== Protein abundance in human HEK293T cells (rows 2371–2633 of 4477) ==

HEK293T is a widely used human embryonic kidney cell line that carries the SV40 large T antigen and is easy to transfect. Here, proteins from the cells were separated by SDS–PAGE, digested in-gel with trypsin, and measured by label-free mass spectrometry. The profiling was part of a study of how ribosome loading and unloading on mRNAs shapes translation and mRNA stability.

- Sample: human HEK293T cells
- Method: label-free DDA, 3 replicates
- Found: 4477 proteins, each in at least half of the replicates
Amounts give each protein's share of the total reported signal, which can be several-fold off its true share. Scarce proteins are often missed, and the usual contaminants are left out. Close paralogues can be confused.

2371. OTUD6B Deubiquitinase OTUD6B: 26 ppm
2372. PIR Pirin: 26 ppm
2373. ALDH5A1 Succinate-semialdehyde dehydrogenase, mitochondrial: 26 ppm
2374. MACROD1 ADP-ribose glycohydrolase MACROD1: 26 ppm
2375. RFC1 Replication factor C subunit 1: 26 ppm
2376. HEBP1 Heme-binding protein 1: 26 ppm
2377. PEX11B Peroxisomal membrane protein 11B: 26 ppm
2378. SNAPIN SNARE-associated protein Snapin: 26 ppm
2379. STRN4 Striatin-4: 26 ppm
2380. MBLAC2 Acyl-coenzyme A thioesterase MBLAC2: 26 ppm
2381. RAB6A Ras-related protein Rab-6A: 26 ppm
2382. TOLLIP Toll-interacting protein: 26 ppm
2383. NFS1 Cysteine desulfurase: 26 ppm
2384. GATD1 Glutamine amidotransferase-like class 1 domain-containing protein 1: 26 ppm
2385. TRIM24 Transcription intermediary factor 1-alpha: 26 ppm
2386. PUM3 Pumilio homolog 3: 26 ppm
2387. CLPTM1 Putative lipid scramblase CLPTM1: 26 ppm
2388. MTARC1 Mitochondrial amidoxime-reducing component 1: 26 ppm
2389. MED18 Mediator of RNA polymerase II transcription subunit 18: 26 ppm
2390. HPF1 Histone PARylation factor 1: 26 ppm
2391. PQBP1 Polyglutamine-binding protein 1: 25 ppm
2392. VPS45 Vacuolar protein sorting-associated protein 45: 25 ppm
2393. ZC3H11A Zinc finger CCCH domain-containing protein 11A: 25 ppm
2394. NDUFB11 NADH dehydrogenase [ubiquinone] 1 beta subcomplex subunit 11, mitochondrial: 25 ppm
2395. SUZ12 Polycomb protein SUZ12: 25 ppm
2396. MCU Calcium uniporter protein, mitochondrial: 25 ppm
2397. EEA1 Early endosome antigen 1: 25 ppm
2398. MAIP1 m-AAA protease-interacting protein 1, mitochondrial: 25 ppm
2399. DUS3L tRNA-dihydrouridine(47) synthase [NAD(P)(+)]-like: 25 ppm
2400. RANGRF Ran guanine nucleotide release factor: 25 ppm
2401. TFB1M Dimethyladenosine transferase 1, mitochondrial: 25 ppm
2402. HUWE1 E3 ubiquitin-protein ligase HUWE1: 25 ppm
2403. MTFP1 Mitochondrial fission process protein 1: 25 ppm
2404. TMEM126A Transmembrane protein 126A: 25 ppm
2405. CIAO1 Probable cytosolic iron-sulfur protein assembly protein CIAO1: 25 ppm
2406. SLC27A4 Long-chain fatty acid transport protein 4: 25 ppm
2407. CDC40 Pre-mRNA-processing factor 17: 25 ppm
2408. BRI3BP BRI3-binding protein: 25 ppm
2409. LIG3 DNA ligase 3: 25 ppm
2410. OSTF1 Osteoclast-stimulating factor 1: 25 ppm
2411. SDHC Succinate dehydrogenase cytochrome b560 subunit, mitochondrial: 25 ppm
2412. NUP54 Nucleoporin p54: 25 ppm
2413. EXOC7 Exocyst complex component 7: 25 ppm
2414. HDGFL3 Hepatoma-derived growth factor-related protein 3: 25 ppm
2415. MRPS5 Small ribosomal subunit protein uS5m: 25 ppm
2416. EFL1 Elongation factor-like GTPase 1: 25 ppm
2417. DUSP12 Dual specificity protein phosphatase 12: 25 ppm
2418. BAG3 BAG family molecular chaperone regulator 3: 25 ppm
2419. TMEM65 Transmembrane protein 65: 25 ppm
2420. DUS2 tRNA-dihydrouridine(20) synthase [NAD(P)+]-like: 25 ppm
2421. GULP1 PTB domain-containing engulfment adapter protein 1: 24 ppm
2422. ARGLU1 Arginine and glutamate-rich protein 1: 24 ppm
2423. EIF2B5 Translation initiation factor eIF2B subunit epsilon: 24 ppm
2424. STRBP Spermatid perinuclear RNA-binding protein: 24 ppm
2425. GGPS1 Geranylgeranyl pyrophosphate synthase: 24 ppm
2426. CDC16 Cell division cycle protein 16 homolog: 24 ppm
2427. PTBP2 Polypyrimidine tract-binding protein 2: 24 ppm
2428. METTL16 RNA N(6)-adenosine-methyltransferase METTL16: 24 ppm
2429. ECD Protein ecdysoneless homolog: 24 ppm
2430. PLS1 Plastin-1: 24 ppm
2431. CCDC59 Thyroid transcription factor 1-associated protein 26: 24 ppm
2432. FAH Fumarylacetoacetase: 24 ppm
2433. TMEM38B Trimeric intracellular cation channel type B: 24 ppm
2434. ZNF503 Zinc finger protein 503: 24 ppm
2435. GCFC2 Intron Large complex component GCFC2: 24 ppm
2436. DNAJB6 DnaJ homolog subfamily B member 6: 24 ppm
2437. PC Pyruvate carboxylase, mitochondrial: 24 ppm
2438. PDLIM7 PDZ and LIM domain protein 7: 24 ppm
2439. LRPAP1 Alpha-2-macroglobulin receptor-associated protein: 24 ppm
2440. EIF4E2 Eukaryotic translation initiation factor 4E type 2: 24 ppm
2441. RABGGTA Geranylgeranyl transferase type-2 subunit alpha: 24 ppm
2442. MMUT Methylmalonyl-CoA mutase, mitochondrial: 24 ppm
2443. PAF1 RNA polymerase II-associated factor 1 homolog: 24 ppm
2444. CCDC134 Coiled-coil domain-containing protein 134: 24 ppm
2445. IRGQ Immunity-related GTPase family Q protein: 24 ppm
2446. RUFY1 RUN and FYVE domain-containing protein 1: 24 ppm
2447. ZFR Zinc finger RNA-binding protein: 23 ppm
2448. CAMK2G Calcium/calmodulin-dependent protein kinase type II subunit gamma: 23 ppm
2449. VPS4B Vacuolar protein sorting-associated protein 4B: 23 ppm
2450. GBE1 1,4-alpha-glucan-branching enzyme: 23 ppm
2451. HMCES Abasic site processing protein HMCES: 23 ppm
2452. DNTTIP2 Deoxynucleotidyltransferase terminal-interacting protein 2: 23 ppm
2453. ENO2 Gamma-enolase: 23 ppm
2454. MTMR1 Phosphatidylinositol-3-phosphate phosphatase MTMR1: 23 ppm
2455. MED27 Mediator of RNA polymerase II transcription subunit 27: 23 ppm
2456. CCDC51 Mitochondrial potassium channel: 23 ppm
2457. LSM1 U6 snRNA-associated Sm-like protein LSm1: 23 ppm
2458. SLC25A20 Mitochondrial carnitine/acylcarnitine carrier protein: 23 ppm
2459. HTRA2 Serine protease HTRA2, mitochondrial: 23 ppm
2460. PPT2 Lysosomal thioesterase PPT2: 23 ppm
2461. MT-CO1 Cytochrome c oxidase subunit 1: 23 ppm
2462. GNL2 Nucleolar GTP-binding protein 2: 23 ppm
2463. GSK3A Glycogen synthase kinase-3 alpha: 23 ppm
2464. UBE2R2 Ubiquitin-conjugating enzyme E2 R2: 23 ppm
2465. NHERF1 Na(+)/H(+) exchange regulatory cofactor NHE-RF1: 23 ppm
2466. GPATCH11 G patch domain-containing protein 11: 23 ppm
2467. PPP1R12A Protein phosphatase 1 regulatory subunit 12A: 23 ppm
2468. NDUFAF1 Complex I intermediate-associated protein 30, mitochondrial: 23 ppm
2469. NUP88 Nuclear pore complex protein Nup88: 23 ppm
2470. WRNIP1 ATPase WRNIP1: 23 ppm
2471. NDRG1 Protein NDRG1: 23 ppm
2472. SRA1 Steroid receptor RNA activator 1: 23 ppm
2473. DDA1 DET1- and DDB1-associated protein 1: 23 ppm
2474. NXN Nucleoredoxin: 23 ppm
2475. MAP1B Microtubule-associated protein 1B: 23 ppm
2476. GEMIN2 Gem-associated protein 2: 23 ppm
2477. TPRKB EKC/KEOPS complex subunit TPRKB: 23 ppm
2478. GORASP2 Golgi reassembly-stacking protein 2: 23 ppm
2479. CFDP1 Craniofacial development protein 1: 23 ppm
2480. TIMM29 Mitochondrial import inner membrane translocase subunit Tim29: 23 ppm
2481. RCOR1 REST corepressor 1: 23 ppm
2482. PAXBP1 PAX3- and PAX7-binding protein 1: 23 ppm
2483. DPYSL5 Dihydropyrimidinase-related protein 5: 23 ppm
2484. SGF29 SAGA-associated factor 29: 23 ppm
2485. RNASET2 Ribonuclease T2: 23 ppm
2486. CHMP6 Charged multivesicular body protein 6: 23 ppm
2487. ISOC2 Isochorismatase domain-containing protein 2: 23 ppm
2488. PDE6D Retinal rod rhodopsin-sensitive cGMP 3',5'-cyclic phosphodiesterase subunit delta: 22 ppm
2489. TMOD3 Tropomodulin-3: 22 ppm
2490. PDXDC1 Pyridoxal-dependent decarboxylase domain-containing protein 1: 22 ppm
2491. MAPK3 Mitogen-activated protein kinase 3: 22 ppm
2492. CHAF1A Chromatin assembly factor 1 subunit A: 22 ppm
2493. RABIF Guanine nucleotide exchange factor MSS4: 22 ppm
2494. MAX Protein max: 22 ppm
2495. ARL6 ADP-ribosylation factor-like protein 6: 22 ppm
2496. PRRC2A Protein PRRC2A: 22 ppm
2497. SRBD1 S1 RNA-binding domain-containing protein 1: 22 ppm
2498. CHID1 Chitinase domain-containing protein 1: 22 ppm
2499. ACADVL Very long-chain specific acyl-CoA dehydrogenase, mitochondrial: 22 ppm
2500. DYNC1I2 Cytoplasmic dynein 1 intermediate chain 2: 22 ppm
2501. BOD1 Biorientation of chromosomes in cell division protein 1: 22 ppm
2502. INCENP Inner centromere protein: 22 ppm
2503. PRKAB1 5'-AMP-activated protein kinase subunit beta-1: 22 ppm
2504. FAIM Fas apoptotic inhibitory molecule 1: 22 ppm
2505. CCDC25 Coiled-coil domain-containing protein 25: 22 ppm
2506. WASHC5 WASH complex subunit 5: 22 ppm
2507. SHPK Sedoheptulokinase: 22 ppm
2508. COQ8A Atypical kinase COQ8A, mitochondrial: 22 ppm
2509. RFT1 Man(5)GlcNAc(2)-PP-dolichol translocation protein RFT1: 22 ppm
2510. ACYP1 Acylphosphatase-1: 22 ppm
2511. POLE3 DNA polymerase epsilon subunit 3: 22 ppm
2512. KIF1A Kinesin-like protein KIF1A: 22 ppm
2513. POLR1E DNA-directed RNA polymerase I subunit RPA49: 22 ppm
2514. RRP8 Ribosomal RNA-processing protein 8: 22 ppm
2515. NDUFAF2 NADH dehydrogenase [ubiquinone] 1 alpha subcomplex assembly factor 2: 22 ppm
2516. TLE3 Transducin-like enhancer protein 3: 22 ppm
2517. PLK1 Serine/threonine-protein kinase PLK1: 22 ppm
2518. USP19 Ubiquitin carboxyl-terminal hydrolase 19: 22 ppm
2519. SNX5 Sorting nexin-5: 22 ppm
2520. CHD1L Chromodomain-helicase-DNA-binding protein 1-like: 22 ppm
2521. FCF1 rRNA-processing protein FCF1 homolog: 22 ppm
2522. PBRM1 Protein polybromo-1: 22 ppm
2523. ZNF148 Zinc finger protein 148: 22 ppm
2524. NCBP2 Nuclear cap-binding protein subunit 2: 22 ppm
2525. WARS2 Tryptophan--tRNA ligase, mitochondrial: 22 ppm
2526. BID BH3-interacting domain death agonist: 21 ppm
2527. TMED1 Transmembrane emp24 domain-containing protein 1: 21 ppm
2528. COQ9 Ubiquinone biosynthesis protein COQ9, mitochondrial: 21 ppm
2529. YIF1B Protein YIF1B: 21 ppm
2530. POGZ Pogo transposable element with ZNF domain: 21 ppm
2531. TBPL1 TATA box-binding protein-like 1: 21 ppm
2532. PCID2 PCI domain-containing protein 2: 21 ppm
2533. RABAC1 Prenylated Rab acceptor protein 1: 21 ppm
2534. NLE1 Notchless protein homolog 1: 21 ppm
2535. SPART Spartin: 21 ppm
2536. FKBP8 Peptidyl-prolyl cis-trans isomerase FKBP8: 21 ppm
2537. UBE4A Ubiquitin conjugation factor E4 A: 21 ppm
2538. CNOT7 CCR4-NOT transcription complex subunit 7: 21 ppm
2539. CLN6 Ceroid-lipofuscinosis neuronal protein 6: 21 ppm
2540. MOB4 MOB-like protein phocein: 21 ppm
2541. IRF2BP2 Interferon regulatory factor 2-binding protein 2: 21 ppm
2542. SPTLC1 Serine palmitoyltransferase 1: 21 ppm
2543. RPRD2 Regulation of nuclear pre-mRNA domain-containing protein 2: 21 ppm
2544. GBA1 Lysosomal acid glucosylceramidase: 21 ppm
2545. FADD FAS-associated death domain protein: 21 ppm
2546. RALA Ras-related protein Ral-A: 21 ppm
2547. EXOC6 Exocyst complex component 6: 21 ppm
2548. AAMDC Mth938 domain-containing protein: 21 ppm
2549. SLC35A4 SLC35A4 upstream open reading frame protein: 21 ppm
2550. TMEM205 Transmembrane protein 205: 21 ppm
2551. AUP1 Lipid droplet-regulating VLDL assembly factor AUP1: 21 ppm
2552. NDFIP1 NEDD4 family-interacting protein 1: 21 ppm
2553. TXN2 Thioredoxin, mitochondrial: 21 ppm
2554. TAB1 TGF-beta-activated kinase 1 and MAP3K7-binding protein 1: 21 ppm
2555. LRRC41 Leucine-rich repeat-containing protein 41: 21 ppm
2556. CNOT8 CCR4-NOT transcription complex subunit 8: 21 ppm
2557. SCYL2 SCY1-like protein 2: 21 ppm
2558. ACBD6 Acyl-CoA-binding domain-containing protein 6: 21 ppm
2559. SNAP23 Synaptosomal-associated protein 23: 21 ppm
2560. SMARCAD1 SWI/SNF-related matrix-associated actin-dependent regulator of chromatin subfamily A containing DEAD/H box 1: 21 ppm
2561. TCF25 Ribosome quality control complex subunit TCF25: 21 ppm
2562. POLR2I DNA-directed RNA polymerase II subunit RPB9: 21 ppm
2563. SPG21 Maspardin: 21 ppm
2564. MRPL55 Large ribosomal subunit protein mL55: 21 ppm
2565. NDC1 Nucleoporin NDC1: 21 ppm
2566. ABRACL Costars family protein ABRACL: 21 ppm
2567. RPS19BP1 Active regulator of SIRT1: 21 ppm
2568. MMACHC Cyanocobalamin reductase / alkylcobalamin dealkylase: 21 ppm
2569. MAGED1 Melanoma-associated antigen D1: 21 ppm
2570. EED Polycomb protein EED: 21 ppm
2571. CCS Copper chaperone for superoxide dismutase: 21 ppm
2572. PPCS Phosphopantothenate--cysteine ligase: 21 ppm
2573. ACOT2 Acyl-coenzyme A thioesterase 2, mitochondrial: 21 ppm
2574. XRCC1 DNA repair protein XRCC1: 21 ppm
2575. BABAM2 BRISC and BRCA1-A complex member 2: 21 ppm
2576. ILVBL 2-hydroxyacyl-CoA lyase 2: 21 ppm
2577. AACS Acetoacetyl-CoA synthetase: 21 ppm
2578. POLD2 DNA polymerase delta subunit 2: 21 ppm
2579. AAR2 Protein AAR2 homolog: 20 ppm
2580. METTL13 eEF1A lysine and N-terminal methyltransferase: 20 ppm
2581. MRPL27 Large ribosomal subunit protein bL27m: 20 ppm
2582. NARS2 Asparaginyl-tRNA synthetase: 20 ppm
2583. COPS7B COP9 signalosome complex subunit 7b: 20 ppm
2584. FAM120A Constitutive coactivator of PPAR-gamma-like protein 1: 20 ppm
2585. MYCBP c-Myc-binding protein: 20 ppm
2586. BCKDHB 2-oxoisovalerate dehydrogenase subunit beta, mitochondrial: 20 ppm
2587. RAD23A UV excision repair protein RAD23 homolog A: 20 ppm
2588. MSMO1 Methylsterol monooxygenase 1: 20 ppm
2589. PHAX Phosphorylated adapter RNA export protein: 20 ppm
2590. ATPAF2 ATP synthase mitochondrial F1 complex assembly factor 2: 20 ppm
2591. DDRGK1 DDRGK domain-containing protein 1: 20 ppm
2592. COQ5 2-methoxy-6-polyprenyl-1,4-benzoquinol methylase, mitochondrial: 20 ppm
2593. MYO1D Unconventional myosin-Id: 20 ppm
2594. HGH1 Protein HGH1 homolog: 20 ppm
2595. ZNF768 Zinc finger protein 768: 20 ppm
2596. HSCB Iron-sulfur cluster co-chaperone protein HscB: 20 ppm
2597. URM1 Ubiquitin-related modifier 1: 20 ppm
2598. HACL1 2-hydroxyacyl-CoA lyase 1: 20 ppm
2599. RNF138 E3 ubiquitin-protein ligase RNF138: 20 ppm
2600. ALDH1L2 Mitochondrial 10-formyltetrahydrofolate dehydrogenase: 20 ppm
2601. EEF1A2 Elongation factor 1-alpha 2: 20 ppm
2602. ZNF598 E3 ubiquitin-protein ligase ZNF598: 20 ppm
2603. PXMP2 Peroxisomal membrane protein 2: 20 ppm
2604. MAP4K4 Mitogen-activated protein kinase kinase kinase kinase 4: 20 ppm
2605. C11orf98 Uncharacterized protein C11orf98: 20 ppm
2606. CHMP1B Charged multivesicular body protein 1b: 20 ppm
2607. ARMCX3 Armadillo repeat-containing X-linked protein 3: 20 ppm
2608. AP1S1 AP-1 complex subunit sigma-1A: 20 ppm
2609. LMAN2L VIP36-like protein: 20 ppm
2610. HSDL1 Inactive hydroxysteroid dehydrogenase-like protein 1: 20 ppm
2611. SMYD5 Protein-lysine N-trimethyltransferase SMYD5: 20 ppm
2612. UQCRFS1 Cytochrome b-c1 complex subunit Rieske, mitochondrial: 20 ppm
2613. WDR4 tRNA (guanine-N(7)-)-methyltransferase non-catalytic subunit WDR4: 20 ppm
2614. TCEAL4 Transcription elongation factor A protein-like 4: 20 ppm
2615. OSBPL11 Oxysterol-binding protein-related protein 11: 20 ppm
2616. RAD18 E3 ubiquitin-protein ligase RAD18: 20 ppm
2617. NRM Nurim: 20 ppm
2618. CD2AP CD2-associated protein: 20 ppm
2619. PTK2B Protein-tyrosine kinase 2-beta: 20 ppm
2620. VTI1B Vesicle transport through interaction with t-SNAREs homolog 1B: 20 ppm
2621. CUTC Copper homeostasis protein cutC homolog: 20 ppm
2622. EXOC5 Exocyst complex component 5: 20 ppm
2623. MRPS12 Small ribosomal subunit protein uS12m: 20 ppm
2624. CNOT10 CCR4-NOT transcription complex subunit 10: 20 ppm
2625. KRI1 Protein KRI1 homolog: 20 ppm
2626. CERS2 Ceramide synthase 2: 19 ppm
2627. NDUFB8 NADH dehydrogenase [ubiquinone] 1 beta subcomplex subunit 8, mitochondrial: 19 ppm
2628. KIF22 Kinesin-like protein KIF22: 19 ppm
2629. EIF2D Eukaryotic translation initiation factor 2D: 19 ppm
2630. CXorf38 Uncharacterized protein CXorf38: 19 ppm
2631. UBL5 Ubiquitin-like protein 5: 19 ppm
2632. PSMG4 Proteasome assembly chaperone 4: 19 ppm
2633. IMPDH1 Inosine-5'-monophosphate dehydrogenase 1: 19 ppm